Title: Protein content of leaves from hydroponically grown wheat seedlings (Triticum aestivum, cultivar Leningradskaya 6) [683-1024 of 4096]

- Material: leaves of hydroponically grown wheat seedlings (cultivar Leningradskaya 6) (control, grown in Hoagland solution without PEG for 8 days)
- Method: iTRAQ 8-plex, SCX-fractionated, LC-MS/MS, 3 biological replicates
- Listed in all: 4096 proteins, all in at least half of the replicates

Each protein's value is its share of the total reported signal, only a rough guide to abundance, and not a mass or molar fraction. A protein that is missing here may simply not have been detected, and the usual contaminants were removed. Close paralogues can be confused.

683. LOC123093783, Purple acid phosphatase; 290 ppm
684. RPL9, Large ribosomal subunit protein bL9c; 290 ppm
685. LOC123096080, dihydrolipoyllysine-residue succinyltransferase; 290 ppm
686. LOC123097326, 40S ribosomal protein S28; 290 ppm
687. LOC123060790, Eukaryotic translation initiation factor 3 subunit L; 290 ppm
688. LOC123150571, Damage-control phosphatase ARMT1-like metal-binding domain-containing protein; 290 ppm
689. TaGTb, Glycosyltransferase; 290 ppm
690. LOC123135882, methenyltetrahydrofolate cyclohydrolase; 290 ppm
691. LOC123162009, Uncharacterized protein; 290 ppm
692. LOC123078699, Long-chain-fatty-acid--CoA ligase; 290 ppm
693. ycf4, Photosystem I assembly protein Ycf4; 290 ppm
694. CAMPLR22A2D_LOCUS2947, Genome assembly chromosome: II; 290 ppm
695. CAMPLR22A2D_LOCUS2828, Genome assembly chromosome: II; 290 ppm
696. LOC123052127, Uncharacterized protein; 290 ppm
697. LOC123061785, NAD(P)-binding domain-containing protein; 290 ppm
698. TRAES_3BF042100010CFD_c1, Glyoxylate/succinic semialdehyde reductase 2 chloroplastic; 290 ppm
699. LOC123122580, cysteine--tRNA ligase; 290 ppm
700. LOC123052691, RanBD1 domain-containing protein; 290 ppm
701. LOC123188455, L-ascorbate oxidase; 290 ppm
702. LOC123087237, Costars domain-containing protein; 290 ppm
703. LOC123079899, Photosystem II 22 kDa protein chloroplastic; 290 ppm
704. LOC542807, Fibronectin type III-like domain-containing protein; 290 ppm
705. LOC123150036, transketolase; 290 ppm
706. LOC123121963, NAD(P)-binding domain-containing protein; 290 ppm
707. LOC123052837, MD-2-related lipid-recognition domain-containing protein; 280 ppm
708. LOC123044103, RRM domain-containing protein; 280 ppm
709. A0A3B6SQ55, Stromal processing peptidase chloroplastic; 280 ppm
710. LOC123123505, NAD(P)-binding domain-containing protein; 280 ppm
711. A0A3B6TGG2, Dipeptidylpeptidase IV N-terminal domain-containing protein; 280 ppm
712. RPL3, Ribosomal protein L3; 280 ppm
713. LOC123110926, Uncharacterized protein; 280 ppm
714. LOC123190180, 4-aminobutyrate--pyruvate transaminase; 280 ppm
715. LOC123052260, NADH dehydrogenase [ubiquinone] iron-sulfur protein 4 mitochondrial; 280 ppm
716. LOC123181675, Serine hydroxymethyltransferase; 280 ppm
717. TRAES_3BF067800120CFD_c1, Uncharacterized protein; 280 ppm
718. CAMPLR22A2D_LOCUS410, Genome assembly chromosome: II; 280 ppm
719. TRAES_3BF013300030CFD_c1, phosphoglycerate mutase (2 3-diphosphoglycerate-independent); 280 ppm
720. LOC123104413, 2Fe-2S ferredoxin-type domain-containing protein; 280 ppm
721. LOC123078051, AB hydrolase-1 domain-containing protein; 280 ppm
722. A0A3B6PNP6, Heat shock 70 kDa protein 17; 280 ppm
723. LOC123103760, Chlorophyll a-b binding protein chloroplastic; 280 ppm
724. LOC123143898, Translation factor GUF1 homolog chloroplastic; 280 ppm
725. LOC123098046, V-type proton ATPase subunit a; 280 ppm
726. LOC123123511, Uncharacterized protein; 280 ppm
727. A0A3B6SID4, 60S ribosomal protein L7a; 280 ppm
728. ltp9.7d, Non-specific lipid-transfer protein; 280 ppm
729. A0A3B6LSV5, Sec-independent protein translocase protein TATA chloroplastic; 280 ppm
730. LOC123059115, GTP cyclohydrolase II; 280 ppm
731. LOC123098904, glutathione transferase; 280 ppm
732. LOC123098672, 3-ketoacyl-CoA synthase; 280 ppm
733. LOC123112857, Cysteine proteinase; 280 ppm
734. LOC123168988, V-type proton ATPase catalytic subunit A; 280 ppm
735. LOC123097837, GST N-terminal domain-containing protein; 280 ppm
736. A0A3B6PW49, RNA helicase; 280 ppm
737. LOC123123169, 40S ribosomal protein S18; 280 ppm
738. LOC123181244, NADPH-protochlorophyllide oxidoreductase; 270 ppm
739. CAMPLR22A2D_LOCUS4911, Adenosylhomocysteinase; 270 ppm
740. LOC123086550, Protein kinase domain-containing protein; 270 ppm
741. LOC123097871, Histone H2B; 270 ppm
742. LOC123143509, glutaminase; 270 ppm
743. LOC123103422, Uncharacterized protein; 270 ppm
744. A0A3B5Y345, Aminotransferase class I/classII domain-containing protein; 270 ppm
745. TH254, Histone H2A.4; 270 ppm
746. LOC123088315, ACB domain-containing protein; 270 ppm
747. LOC123097498, 40S ribosomal protein S21; 270 ppm
748. LOC123120420, Homoserine dehydrogenase; 270 ppm
749. A0A3B6SHH5, Uncharacterized protein; 270 ppm
750. TRAES_3BF156000070CFD_c1, HP domain-containing protein; 270 ppm
751. LOC123181197, Remorin C-terminal domain-containing protein; 270 ppm
752. CAMPLR22A2D_LOCUS1416, Genome assembly chromosome: II; 270 ppm
753. LOC123044809, Malic enzyme; 270 ppm
754. LOC123149077, tryptophan synthase; 270 ppm
755. gstu3, Glutathione S-transferase; 270 ppm
756. LOC123077561, Ubiquitin carboxyl-terminal hydrolase; 270 ppm
757. LOC123097306, ATP-dependent Clp protease proteolytic subunit; 270 ppm
758. TUBB5, Tubulin beta-5 chain; 270 ppm
759. LOC123051355, chitinase; 270 ppm
760. LOC123098881, Chromo domain-containing protein; 270 ppm
761. LOC123168458, 40S ribosomal protein S30; 270 ppm
762. LOC123078636, Peptide deformylase; 270 ppm
763. CAMPLR22A2D_LOCUS3646, Genome assembly chromosome: II; 270 ppm
764. LOC123157999, ABCF1b; 270 ppm
765. CAMPLR22A2D_LOCUS1958, Genome assembly chromosome: II; 270 ppm
766. LOC123144543, Myb-like domain-containing protein; 270 ppm
767. LOC123046935, Uncharacterized protein; 270 ppm
768. LOC123087362, 5-methyltetrahydropteroyltriglutamate--homocysteine S-methyltransferase; 270 ppm
769. LOC123070664, ATP-dependent Clp protease proteolytic subunit; 260 ppm
770. LOC123078884, NAD(P)-binding domain-containing protein; 260 ppm
771. LOC123164467, Uncharacterized protein; 260 ppm
772. LOC123044793, Cyanobacterial aminoacyl-tRNA synthetase CAAD domain-containing protein; 260 ppm
773. ndhK, NAD(P)H-quinone oxidoreductase subunit K, chloroplastic; 260 ppm
774. LOC123055004, Lipoxygenase; 260 ppm
775. PSBO, Oxygen-evolving enhancer protein 1, chloroplastic; 260 ppm
776. SAMS, S-adenosylmethionine synthase; 260 ppm
777. SAHH, Adenosylhomocysteinase; 260 ppm
778. LOC123098013, Complex 1 LYR protein domain-containing protein; 260 ppm
779. LOC123051942, Uncharacterized protein; 260 ppm
780. LOC123098431, NADH dehydrogenase [ubiquinone] 1 alpha subcomplex subunit 13; 260 ppm
781. LOC123145026, S-adenosylmethionine synthase; 260 ppm
782. LOC123043661, FAD-binding FR-type domain-containing protein; 260 ppm
783. LOC123087593, Nascent polypeptide-associated complex subunit beta; 260 ppm
784. LOC123191172, Peroxidase; 260 ppm
785. wrsi5-1, Bowman-Birk serine protease inhibitors family domain-containing protein; 260 ppm
786. LOC780589, V-type proton ATPase catalytic subunit A; 260 ppm
787. A0A3B6PG16, Mitochondrial ATP synthase; 260 ppm
788. LOC123166543, Eukaryotic translation initiation factor 4C; 260 ppm
789. LOC123088334, Ozone-responsive stress-related protein; 260 ppm
790. LOC123088168, Ribosomal protein S10 domain-containing protein; 260 ppm
791. LOC123099052, Uncharacterized protein; 260 ppm
792. LOC123165508, DSBA-like thioredoxin domain-containing protein; 260 ppm
793. A0A3B6LDV5, 5-methyltetrahydropteroyltriglutamate--homocysteine S-methyltransferase; 260 ppm
794. LOC123132042, Mitochondrial ATP synthase; 260 ppm
795. LOC123077627, Phospholipase D; 250 ppm
796. LOC100682403, alanine--glyoxylate transaminase; 250 ppm
797. LOC123060527, Ribosomal protein L7Ae/L30e/S12e/Gadd45 domain-containing protein; 250 ppm
798. LOC123182643, Ras-related protein Rab7; 250 ppm
799. LOC123111779, Uncharacterized protein; 250 ppm
800. Pr-1-1, Pathogenesis-related protein 1-1; 250 ppm
801. A0A3B6MZD2, PITH domain-containing protein; 250 ppm
802. CAMPLR22A2D_LOCUS2285, NADH dehydrogenase [ubiquinone] flavoprotein 1 mitochondrial; 250 ppm
803. LOC123099015, Agglutinin domain-containing protein; 250 ppm
804. LOC123181948, TPM domain-containing protein; 250 ppm
805. LOC123159088, ADP/ATP translocase; 250 ppm
806. CAMPLR22A2D_LOCUS1597, Genome assembly chromosome: II; 250 ppm
807. LOC123045789, MI domain-containing protein; 250 ppm
808. LOC123181418, Mitogen-activated protein kinase; 250 ppm
809. LOC123079063, 6-phosphogluconate dehydrogenase NADP-binding domain-containing protein; 250 ppm
810. LOC778414, USP family protein; 250 ppm
811. LOC123096956, RNA helicase; 250 ppm
812. LOC123189449, Prohibitin; 250 ppm
813. LOC123165757, Glycine zipper 2TM domain-containing protein; 250 ppm
814. LOC123143101, Germin-like protein; 250 ppm
815. LOC123148795, Mitochondrial carrier protein; 250 ppm
816. LOC123181867, Uncharacterized protein; 250 ppm
817. LOC123169666, Chlorophyll a-b binding protein chloroplastic; 250 ppm
818. A0A3B6IN96, Uncharacterized protein; 250 ppm
819. LOC123093156, inositol-3-phosphate synthase; 250 ppm
820. TRAES_3BF079100070CFD_c1, Triose-phosphate isomerase; 250 ppm
821. LOC123189252, PsbP C-terminal domain-containing protein; 250 ppm
822. LOC123149485, RRM domain-containing protein; 250 ppm
823. LOC123169185, Peroxidase; 250 ppm
824. LOC542963, 40S ribosomal protein S3a; 240 ppm
825. LOC123119157, Haloacid dehalogenase-like hydrolase domain-containing protein; 240 ppm
826. LOC123191228, 30S ribosomal protein S17 chloroplastic; 240 ppm
827. LOC123136321, Diaminopimelate decarboxylase; 240 ppm
828. LOC123138290, Glycine cleavage system H protein; 240 ppm
829. LOC123113661, Alpha/beta hydrolase fold-3 domain-containing protein; 240 ppm
830. A0A3B6HVI1, DNA/RNA-binding protein Alba-like domain-containing protein; 240 ppm
831. LOC123058062, PLAT domain-containing protein; 240 ppm
832. A0A3B6DII0, 26S proteasome non-ATPase regulatory subunit 1 homolog; 240 ppm
833. LOC123114441, Sigma 54 modulation/S30EA ribosomal protein C-terminal domain-containing protein; 240 ppm
834. LOC123053516, (1 31 4) beta glucanase; 240 ppm
835. LOC123099184, 4a-hydroxytetrahydrobiopterin dehydratase; 240 ppm
836. LOC123131585, Ferredoxin--NADP reductase chloroplastic; 240 ppm
837. LOC123076919, EF-hand domain-containing protein; 240 ppm
838. LOC542880, L-ascorbate peroxidase; 240 ppm
839. LOC123190869, Chalcone synthase; 240 ppm
840. O24473, Eukaryotic translation initiation factor 2 subunit beta; 240 ppm
841. TSA, 2-Cys peroxiredoxin BAS1, chloroplastic; 240 ppm
842. LOC123181023, Uncharacterized protein; 240 ppm
843. LOC123137521, Adenosine kinase; 240 ppm
844. LOC123145676, inorganic diphosphatase; 240 ppm
845. CAMPLR22A2D_LOCUS4592, Germin-like protein; 240 ppm
846. LOC123137946, ATP synthase subunit O mitochondrial; 240 ppm
847. LOC123061107, Pyruvate kinase; 240 ppm
848. LOC123181497, PCI domain-containing protein; 240 ppm
849. LOC123145635, Tryptophan synthase beta chain-like PALP domain-containing protein; 240 ppm
850. LOC123069245, DUF538 domain-containing protein; 240 ppm
851. LOC123151633, Peroxidase; 230 ppm
852. LOC123079465, Cysteine proteinase inhibitor; 230 ppm
853. LOC123145096, RmlD-like substrate binding domain-containing protein; 230 ppm
854. A0A3B6EGX8, Coatomer subunit beta; 230 ppm
855. A0A3B6JLK2, DUF304 domain-containing protein; 230 ppm
856. PIP2-1, Plasma membrane intrinsic protein 2-1; 230 ppm
857. LOC123144447, 40S ribosomal protein S24; 230 ppm
858. LOC123093833, Dihydrodipicolinate reductase C-terminal domain-containing protein; 230 ppm
859. LOC123121343, Alcohol dehydrogenase; 230 ppm
860. CAMPLR22A2D_LOCUS1932, Genome assembly chromosome: II; 230 ppm
861. LOC123061383, Uncharacterized protein; 230 ppm
862. LOC543254, Uncharacterized protein; 230 ppm
863. LOC123104269, Ribosomal protein L6 alpha-beta domain-containing protein; 230 ppm
864. LOC123189305, NADH:flavin oxidoreductase/NADH oxidase N-terminal domain-containing protein; 230 ppm
865. LOC123054002, Ribosomal protein L14e domain-containing protein; 230 ppm
866. LOC123190182, 2 4-dienoyl-CoA reductase [(3E)-enoyl-CoA-producing]; 230 ppm
867. TRAES_3BF060500370CFD_c1, Ribosomal protein L6 alpha-beta domain-containing protein; 230 ppm
868. LOC123042186, 40S ribosomal protein S7; 230 ppm
869. LOC123180589, UspA domain-containing protein; 230 ppm
870. LOC123070790, Uncharacterized protein; 230 ppm
871. LOC123127591, Isopropylmalate dehydrogenase-like domain-containing protein; 230 ppm
872. LOC100682431, Pyruvate phosphate dikinase AMP/ATP-binding domain-containing protein; 230 ppm
873. LOC123097358, Cystathionine gamma-synthase; 230 ppm
874. LOC123104576, Glycosyltransferase; 230 ppm
875. CAMPLR22A2D_LOCUS1654, Genome assembly chromosome: II; 230 ppm
876. LOC123121797, Peroxidase; 230 ppm
877. LOC123105692, Uncharacterized protein; 230 ppm
878. LOC123168005, Uncharacterized protein; 230 ppm
879. TRAES_3BF065800020CFD_c1, Delta-1-pyrroline-5-carboxylate synthase; 230 ppm
880. TRAES_3BF267200040CFD_c1, DUF1118 domain-containing protein; 230 ppm
881. ycf3, Photosystem I assembly protein Ycf3; 230 ppm
882. LOC123187481, Alpha-galactosidase; 230 ppm
883. ndhF, NAD(P)H-quinone oxidoreductase subunit 5, chloroplastic; 230 ppm
884. A0A3B6A144, Negatively light-regulated protein; 230 ppm
885. TRAES_3BF091200110CFD_c1, Protein phosphatase; 230 ppm
886. LOC123120489, Uncharacterized protein; 220 ppm
887. LOC123189211, DNA/RNA-binding protein Alba-like domain-containing protein; 220 ppm
888. LOC123181168, Alpha-galactosidase; 220 ppm
889. LOC123044234, Ribosomal protein L18e/L15P domain-containing protein; 220 ppm
890. LOC123076868, Uncharacterized protein; 220 ppm
891. LOC123045808, Glucose-6-phosphate 1-dehydrogenase; 220 ppm
892. LOC123079156, NADH:ubiquinone oxidoreductase-like 20kDa subunit domain-containing protein; 220 ppm
893. LOC123045266, 60S ribosomal protein L35; 220 ppm
894. LOC123054126, 7-hydroxymethyl chlorophyll a reductase chloroplastic; 220 ppm
895. LOC123159872, NADH dehydrogenase [ubiquinone] 1 beta subcomplex subunit 2; 220 ppm
896. A0A3B6KPZ3, Histone H2A/H2B/H3 domain-containing protein; 220 ppm
897. LOC123128477, Chlorophyll a-b binding protein chloroplastic; 220 ppm
898. LOC123139296, Thioredoxin; 220 ppm
899. Acc-2, acetyl-CoA carboxylase; 220 ppm
900. LOC123102908, 3'(2') 5'-bisphosphate nucleotidase; 220 ppm
901. LOC123190672, UDP-arabinopyranose mutase; 220 ppm
902. A0A3B6DLG7, Uncharacterized protein; 220 ppm
903. A0A3B6DR86, 30S ribosomal protein S17 chloroplastic; 220 ppm
904. LOC123092146, CCT-theta; 220 ppm
905. LOC123176461, Prokaryotic-type class I peptide chain release factors domain-containing protein; 220 ppm
906. LOC123143960, Ubiquitin thioesterase OTU; 220 ppm
907. LOC123110141, Thaumatin-like protein; 220 ppm
908. LOC123147790, phosphoglucomutase (alpha-D-glucose-1 6-bisphosphate-dependent); 220 ppm
909. TRAES_3BF090100130CFD_c1, Photosystem II reaction center Psb28 protein; 220 ppm
910. LOC123105504, Uncharacterized protein; 220 ppm
911. LOC123085487, PsbP C-terminal domain-containing protein; 220 ppm
912. LOC780632, Uncharacterized protein; 220 ppm
913. A0A3B6MKW7, Importin N-terminal domain-containing protein; 220 ppm
914. LOC123159608, D-3-phosphoglycerate dehydrogenase; 210 ppm
915. LOC606310, H15 domain-containing protein; 210 ppm
916. LOC123157825, acid phosphatase; 210 ppm
917. TCTP, Translationally-controlled tumor protein homolog; 210 ppm
918. A0A3B6FLN5, Peroxidase; 210 ppm
919. A0A3B6NQW2, DNA-directed RNA polymerase; 210 ppm
920. LOC123087496, Sigma 54 modulation/S30EA ribosomal protein C-terminal domain-containing protein; 210 ppm
921. LOC123145007, Uncharacterized protein; 210 ppm
922. A0A3B5YYN4, Branched-chain-amino-acid aminotransferase; 210 ppm
923. LOC123181831, Acyl carrier protein; 210 ppm
924. LOC123102100, Tubulin-specific chaperone A; 210 ppm
925. LOC123145256, Protein CROWDED NUCLEI 1; 210 ppm
926. LOC123128335, Annexin; 210 ppm
927. LOC123045882, chitinase; 210 ppm
928. TRAES_3BF098500060CFD_c1, HTH cro/C1-type domain-containing protein; 210 ppm
929. LOC123111728, glucose-6-phosphate 1-epimerase; 210 ppm
930. LOC123165576, Annexin; 210 ppm
931. A0A3B5XYS0, Rubisco accumulation factor 1 C-terminal domain-containing protein; 210 ppm
932. A0A3B6LRT8, Histone H2B; 210 ppm
933. LOC606334, Ribosomal protein; 210 ppm
934. LOC123167833, Sm-like protein LSM2; 210 ppm
935. A0A3B5ZZL8, Uncharacterized protein; 210 ppm
936. LOC123060260, NADH dehydrogenase [ubiquinone] 1 alpha subcomplex subunit 1; 210 ppm
937. LOC123080224, Aldehyde dehydrogenase domain-containing protein; 210 ppm
938. CAMPLR22A2D_LOCUS316, Genome assembly chromosome: II; 210 ppm
939. LOC123190266, Peroxidase; 210 ppm
940. LOC123156338, RRM domain-containing protein; 210 ppm
941. CAMPLR22A2D_LOCUS1521, 40S ribosomal protein S6; 210 ppm
942. CAMPLR22A2D_LOCUS3055, L-ascorbate peroxidase; 210 ppm
943. LOC123078832, Glycine cleavage system P protein; 210 ppm
944. LOC542943, 60S ribosomal protein L13; 210 ppm
945. LOC123044674, RRM domain-containing protein; 210 ppm
946. LOC123057740, Actin; 210 ppm
947. LOC123077214, Thylakoid lumenal 17.9 kDa protein chloroplastic; 210 ppm
948. LOC123055415, chitinase; 210 ppm
949. LOC123097611, HIT domain-containing protein; 210 ppm
950. LOC123060766, Peptidyl-prolyl cis-trans isomerase; 210 ppm
951. LOC123148040, Elongation factor 1-gamma 2; 210 ppm
952. LOC123165250, 60S ribosomal protein L27; 210 ppm
953. LOC123078511, Uncharacterized protein; 210 ppm
954. LOC123110972, Proteasome subunit alpha type; 200 ppm
955. LOC100873128, Ribosomal protein L5 eukaryotic C-terminal domain-containing protein; 200 ppm
956. LOC123112454, NAD(P)-binding domain-containing protein; 200 ppm
957. A0A3B6KJQ3, Fe2OG dioxygenase domain-containing protein; 200 ppm
958. LOC123143132, Histone H2B; 200 ppm
959. LOC123108110, EF-hand domain-containing protein; 200 ppm
960. LOC123113466, 4Fe-4S ferredoxin-type domain-containing protein; 200 ppm
961. LOC123190223, Methionine aminopeptidase; 200 ppm
962. LOC123087782, CMP/dCMP-type deaminase domain-containing protein; 200 ppm
963. LOC123187645, NAD(P)-binding domain-containing protein; 200 ppm
964. LOC123102794, PsbP C-terminal domain-containing protein; 200 ppm
965. LOC542992, Glutathione S-transferase; 200 ppm
966. atpE, ATP synthase epsilon chain, chloroplastic; 200 ppm
967. LOC123097501, ATP-dependent Clp protease proteolytic subunit; 200 ppm
968. LOC123084813, DNA/RNA-binding protein Alba-like domain-containing protein; 200 ppm
969. LOC123101998, phosphopyruvate hydratase; 200 ppm
970. LOC123105627, Glucose-1-phosphate adenylyltransferase; 200 ppm
971. A0A3B6TYD9, isoleucine--tRNA ligase; 200 ppm
972. LOC123156783, Uncharacterized protein; 200 ppm
973. LOC123103339, NAD(P)-binding domain-containing protein; 200 ppm
974. LOC123047687, Thylakoid lumenal 17.4 kDa protein chloroplastic; 200 ppm
975. CYS1, Cysteine synthase; 200 ppm
976. LOC123087122, Phytocyanin domain-containing protein; 200 ppm
977. LOC123106193, Small nuclear ribonucleoprotein Sm D3; 200 ppm
978. LOC123182833, Ribosomal L28e/Mak16 domain-containing protein; 200 ppm
979. LOC123189902, Uncharacterized protein; 200 ppm
980. LOC123059348, Beta-1 3-glucanase; 200 ppm
981. CYP20-2, Peptidyl-prolyl cis-trans isomerase; 200 ppm
982. LOC123128006, 2-C-methyl-D-erythritol 2 4-cyclodiphosphate synthase; 200 ppm
983. LOC123136502, 4-hydroxyphenylpyruvate dioxygenase; 200 ppm
984. TRAES_3BF088300010CFD_c1, Non-specific lipid-transfer protein; 200 ppm
985. CAMPLR22A2D_LOCUS969, Genome assembly chromosome: II; 200 ppm
986. LOC123105439, H15 domain-containing protein; 190 ppm
987. A0A3B6NQQ3, Metal-dependent protein hydrolase; 190 ppm
988. LOC123137433, ACT domain-containing protein; 190 ppm
989. LOC123062729, RRM domain-containing protein; 190 ppm
990. LOC123112655, GRAM domain-containing protein; 190 ppm
991. LOC123077652, Arginine/serine-rich splicing factor; 190 ppm
992. LOC123062711, Actin; 190 ppm
993. LOC123117142, Uncharacterized protein; 190 ppm
994. A0A3B6NTN6, threonine--tRNA ligase; 190 ppm
995. LOC123081552, DUF7880 domain-containing protein; 190 ppm
996. LOC123132440, Peptide-methionine (R)-S-oxide reductase; 190 ppm
997. LOC123044766, PCI domain-containing protein; 190 ppm
998. P12783, Phosphoglycerate kinase, cytosolic; 190 ppm
999. LOC123062743, Photosystem II 22 kDa protein chloroplastic; 190 ppm
1000. LOC123120507, Clathrin heavy chain; 190 ppm
1001. A0A3B6MM15, Rubisco LSMT substrate-binding domain-containing protein; 190 ppm
1002. LOC123090883, Actin; 190 ppm
1003. LOC123137002, Uncharacterized protein; 190 ppm
1004. LOC123150327, Secretory protein; 190 ppm
1005. LOC543158, Mitochondrial ATP synthase; 190 ppm
1006. LOC123189959, EndoU domain-containing protein; 190 ppm
1007. LOC123165087, RRM domain-containing protein; 190 ppm
1008. LOC123055340, Thioredoxin domain-containing protein; 190 ppm
1009. LOC100192196, Aspartate aminotransferase; 190 ppm
1010. cdpk1, Putative calcium-dependent protein kinase; 190 ppm
1011. LOC123137106, Glycosyltransferase; 190 ppm
1012. LOC123098110, Translocase of chloroplast; 190 ppm
1013. LOC123169744, Dienelactone hydrolase domain-containing protein; 190 ppm
1014. LOC123157133, UDP-sugar pyrophosphorylase; 190 ppm
1015. LOC123188631, Pyruvate kinase; 190 ppm
1016. LOC123139919, Aconitate hydratase; 190 ppm
1017. LOC123157211, 20 kDa chaperonin chloroplastic; 190 ppm
1018. LOC123147773, Uncharacterized protein; 190 ppm
1019. LOC123180367, RRM domain-containing protein; 190 ppm
1020. LOC123145556, peptidylprolyl isomerase; 190 ppm
1021. LOC123070294, Ribokinase; 180 ppm
1022. A0A3B6B194, PLAT domain-containing protein; 180 ppm
1023. LOC123181103, 40S ribosomal protein S17; 180 ppm
1024. LOC123076733, DFDF domain-containing protein; 180 ppm